MMRN2 (Multimerin-2) in Homo sapiens

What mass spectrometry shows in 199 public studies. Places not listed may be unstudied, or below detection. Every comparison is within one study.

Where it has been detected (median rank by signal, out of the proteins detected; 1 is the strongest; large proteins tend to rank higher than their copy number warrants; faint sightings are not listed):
- blood outgrowth endothelial cells [#490 of 8300 (1 study)]
- dermal microvascular endothelial cells [#440 of 6500 (1 study)]
- urine [#240 of 1300 (10 studies, middle half 150 to 300)]
- cardiac endothelial cells [#650 of 8400 (1 study)]
- endothelial colony forming cells [#680 of 8300 (1 study)]
- aortic endothelial cells [#630 of 6100 (2 studies, 570 to 690)]
- EA.hy926 cells [#720 of 7900 (2 studies, 590 to 850)]
- endothelial cells [#550 of 4300 (1 study)]
- brain endothelial cells [#810 of 8500 (1 study)]
- lung endothelial cells [#830 of 8500 (1 study)]
- kidney endothelial cells [#870 of 8500 (1 study)]
- synovial membrane [#790 of 7000 (1 study)]
- liver endothelial cells [#920 of 8400 (1 study)]
- HUVEC [#780 of 6000 (7 studies, 480 to 3100)]
- placental villi [#620 of 3200 (1 study)]
- NP/inner annulus fibrosus [#360 of 990 (1 study)]
- placental villi (Homo sapiens with Zika virus) [#650 of 3200 (1 study)]
- umbilical vein endothelial cells [#840 of 5400 (5 studies, 340 to 1400)]
- dermal lymphatic endothelial cells [#840 of 4600 (1 study)]
- iPSC-derived endothelial cells [#1000 of 6700 (1 study)]
- blood serum [#270 of 450 (1 study)]
- blood plasma [#310 of 580 (12 studies, middle half 290 to 340)]
- internal thoracic artery endothelial cells [#730 of 3000 (1 study)]
- cerebrospinal fluid [#410 of 910 (18 studies, middle half 370 to 490)]
- follicular fluid [#420 of 980 (1 study)]
- coronary artery endothelial cells [#860 of 3900 (4 studies, 610 to 1200)]
- brain microvascular endothelial cells [#1200 of 6500 (2 studies, 720 to 1700)]
- inner annulus fibrosus [#470 of 970 (1 study)]
- ECRF24 cells [#870 of 3300 (1 study)]
- glomerulus [#650 of 1800 (4 studies, 460 to 1200)]
- lung microvascular endothelial cells [#1200 of 4600 (1 study)]
- soleus muscle [#1000 of 3600 (1 study)]
- aqueous humor [#670 of 1500 (2 studies, 660 to 680)]
- myocardium [#930 of 2800 (1 study)]
- surgical drain fluid [#720 of 1700 (1 study)]
- glomeruli [#1100 of 3800 (2 studies, 700 to 1600)]
- head and neck squamous cell carcinoma tumor [#1800 of 9200 (1 study)]
- nucleus pulposus [#560 of 830 (1 study)]
- paraganglioma [#1200 of 3500 (1 study)]
- pancreatic neuroendocrine neoplasm [#1700 of 7000 (1 study)]
- subcutaneous adipose tissue [#1300 of 3900 (3 studies, 900 to 1500)]
- heart [#1200 of 3200 (2 studies, 1100 to 1300)]
- amniotic fluid [#930 of 1700 (2 studies, 690 to 1200)]
- ileum [#1400 of 3500 (1 study)]
- lung [#1300 of 3200 (8 studies, middle half 860 to 1500)]
- placenta barrier model [#2100 of 7000 (1 study)]
- thoracic aorta [#2000 of 6800 (1 study)]
- drain fluid [#950 of 1500 (1 study)]
- carotid atherosclerotic plaque [#1600 of 4400 (1 study)]
- visceral adipose tissue [#1200 of 2300 (1 study)]
- femoral artery [#1600 of 3600 (1 study)]
- left ventricle myocardium [#1400 of 2700 (2 studies, 1200 to 1500)]
- iPSC-derived cardioids [#1800 of 4600 (1 study)]
- aortic valve [#1700 of 3800 (1 study)]
- left ventricle [#2000 of 5000 (5 studies, 1800 to 2200)]
- kidney tubulointerstitium [#2300 of 6800 (1 study)]
- kidney [#1800 of 4200 (4 studies, 1200 to 2800)]
- breast [#2500 of 7300 (1 study)]
- left atrial appendage [#1400 of 2200 (1 study)]
- left atrium [#2200 of 5300 (1 study)]
- breast tumor [#2100 of 4900 (1 study)]
- cardiac microtissue [#1800 of 3300 (1 study)]
- lentoid bodies [#3000 of 8700 (1 study)]
- interventricular septum [#2400 of 5400 (1 study)]
- cerebral cortex [#2400 of 5500 (1 study)]
- intestine [#1700 of 2600 (1 study)]
- adrenal medulla [#1600 of 2400 (1 study)]
- skeletal muscle [#2100 of 4200 (5 studies, 920 to 3400)]
- right atrial appendage [#2100 of 3900 (1 study)]
- meninges [#2000 of 3100 (1 study)]
- kidney tubules [#2500 of 5000 (1 study)]
- alveolar type 2 epithelial cells [#1800 of 2600 (1 study)]
- right atrium [#2600 of 5200 (2 studies, 2200 to 2900)]
- craniopharyngioma [#2700 of 5300 (1 study)]
- heart left ventricle [#2700 of 5500 (3 studies, 1200 to 2900)]
- Burkitt lymphoma tumor [#2600 of 4900 (1 study)]
- pancreatic islets [#3200 of 6900 (1 study)]
- skull bone marrow [#2600 of 4300 (1 study)]
- skin [#2400 of 3600 (4 studies, 2000 to 3800)]
- thyroid gland [#2600 of 4100 (2 studies, 2300 to 2900)]
- nasal mucosa [#2600 of 4000 (1 study)]
- pleura [#3100 of 5500 (1 study)]
- kidney cortex [#3300 of 6200 (1 study)]
- tumor [#3400 of 6200 (1 study)]
- colon [#3000 of 4800 (3 studies, 1600 to 4200)]
- temporal artery [#2800 of 4200 (1 study)]
- prefrontal cortex [#4100 of 8500 (1 study)]
- metastatic pancreatic ductal adenocarcinoma tumor [#3800 of 7000 (1 study)]
- urinary bladder [#3100 of 4600 (1 study)]
- colorectal tumor [#4100 of 8000 (2 studies, 2900 to 5300)]
- iPSC-derived myoblasts [#3500 of 5700 (1 study)]
- medulloblastoma [#4400 of 8200 (1 study)]
- microglia [#4200 of 7200 (1 study)]
- pancreatic tumor [#4500 of 8200 (2 studies, 3900 to 5000)]
- medulloblastoma tumor [#4500 of 8300 (1 study)]
- exocrine pancreas [#4200 of 6700 (1 study)]
- cerebral organoids [#4200 of 6100 (1 study)]
- ovarian tumor [#4800 of 7700 (2 studies, 4000 to 5700)]
- melanoma [#4800 of 7300 (1 study)]

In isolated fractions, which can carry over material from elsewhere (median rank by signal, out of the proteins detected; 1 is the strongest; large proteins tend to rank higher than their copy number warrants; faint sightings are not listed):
- HUVEC, extracellular matrix deposit [#21 of 1700 (1 study)]
- blood plasma, perchloric acid-soluble fraction [#64 of 660 (1 study)]
- urine, extracellular vesicles [#130 of 1700 (5 studies, 16 to 570)]
- cerebral cortex, microvessels [#360 of 6100 (1 study)]
- blood plasma, depleted of abundant proteins [#170 of 1000 (10 studies, middle half 79 to 240)]
- placenta, extracellular matrix [#210 of 1100 (1 study)]
- blood serum, depleted of abundant proteins [#210 of 960 (4 studies, 56 to 290)]
- lung, insoluble fraction [#280 of 1400 (1 study)]
- cerebrospinal fluid, bead-enriched fraction [#400 of 1500 (1 study)]

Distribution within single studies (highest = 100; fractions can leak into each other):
- HBMEC/ciB cells plasma membrane 100, HBMEC/ciB cells crude membranes 81, hCMEC/D3 cells plasma membrane 11, hCMEC/D3 cells crude membranes 7
- SUM185PE cells 100, BT-549 cells 11, MDA-MB-468 cells 11, HCC1937 cells 11, down to MDA-MB-453 cells 9
- white adipose tissue 100, stromal vascular fraction 30

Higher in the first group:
- liver tissue from patients with hepatocellular carcinoma; hepatocellular carcinoma tumor vs adjacent non-tumor tissue: 2x (n=124)
- formalin-fixed paraffin-embedded liver tissue from patients with hepatocellular carcinoma; lymphocyte-rich hepatocellular carcinoma vs adjacent normal tissue: 7.6x (n=13)
- tissue-engineered human veins; reconditioning with whole blood vs decellularized: 1.3x (n=15)

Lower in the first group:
- adrenal gland tissue from children; adrenocortical tumour vs normal adrenal tissue: 1.6x (n=32)
- Top14 abundant-protein-depleted blood plasma from adult humans; COVID-19 pneumonia vs healthy donors: 1.9x (n=10)
- surgically resected breast tissue from patients with triple-negative breast cancer; triple-negative breast tumor vs matched adjacent non-tumor tissue: 5.4x (n=9)
- left ventricular myocardial tissue of human adults; aortic valve stenosis vs mitral valve regurgitation: 1.9x (n=17)
- left ventricular myocardium of human hearts; HFrEF without right ventricular dysfunction vs non-failing donor hearts: 2.8x (n=10)
- left ventricular myocardium of human hearts; HFrEF with right ventricular dysfunction vs non-failing donor hearts: 3x (n=10)
- lung tissue biopsies from adult patients; idiopathic pulmonary fibrosis vs control: 2.6x (n=11)
- lung tissue of non-small cell lung cancer patients; lung tumor vs normal tumor-adjacent tissue: 4.5x (n=25)
- human PaTu-8902 pancreatic cancer cells; 5 uM brequinar (7 days) vs DMSO: 2x (n=3)
- urine of adult people; CKD stage 3 vs healthy controls: 2.7x (n=6)
- urine of adult people; CKD stage 5 vs healthy controls: 7.7x (n=6)
- urine of adult people; CKD stage 5 vs CKD stage 1: 4.5x (n=9)
- urine of human adults; Crohn's disease vs healthy controls: 1.8x (n=50)
- urine of people in living kidney transplantation; recipients 4 weeks after transplantation vs donors before transplantation: 2.4x (n=23)

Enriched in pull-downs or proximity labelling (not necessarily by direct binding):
- streptavidin-bead pull-downs from pooled human blood plasma; OxPAPC liposome pull-down vs PAPC liposome pull-down, CHAPS eluate: 2.5x (n=3)

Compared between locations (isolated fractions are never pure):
- cortical brain tissue of healthy adult humans; isolated cerebral vessels vs bulk cortical tissue: 20x higher (n=4)
- Homo sapiens plasma membrane; HBMEC/ciB vs hCMEC/D3 plasma membrane: 9.1x higher (n=3)
- Homo sapiens; immortalized HCMEC/D3 cells vs primary HBMVEC: 11x lower (n=3)
- Homo sapiens; islets vs exocrine tissue, non-pregnant: 1.5x higher (n=6)
- Homo sapiens; subacromial bursa vs supraspinatus tendon: 2.3x higher (n=7)
- Homo sapiens; whole adipose tissue vs stromal vascular fraction: 3.5x higher (n=7)